## Rattus norvegicus Zbtb44, Zinc finger and BTB domain-containing protein 44

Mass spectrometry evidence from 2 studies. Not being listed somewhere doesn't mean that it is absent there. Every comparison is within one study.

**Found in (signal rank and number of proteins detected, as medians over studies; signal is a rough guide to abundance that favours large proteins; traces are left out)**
- INS-1E cells  no. 6400 of 10000 (1 study)

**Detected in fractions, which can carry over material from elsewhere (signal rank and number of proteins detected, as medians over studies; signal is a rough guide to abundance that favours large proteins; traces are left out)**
- INS-1E cells, nucleus  no. 1800 of 9300 (1 study)

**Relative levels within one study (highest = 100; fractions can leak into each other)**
- fractions of INS-1E cells: nucleus 100, membranes 7, whole 7

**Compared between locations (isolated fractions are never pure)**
- Rattus norvegicus INS-1E cells; nucleus vs total lysate: 13x higher (n=3)

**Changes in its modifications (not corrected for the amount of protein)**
- S161 phosphorylation (Q3SWU4): differentiated rat L6 myotubes; hyperosmotic stress vs untreated: 2x lower (n=3)
- S165 phosphorylation (Q3SWU4): differentiated rat L6 myotubes; hyperosmotic stress vs untreated: 1.8x lower (n=3)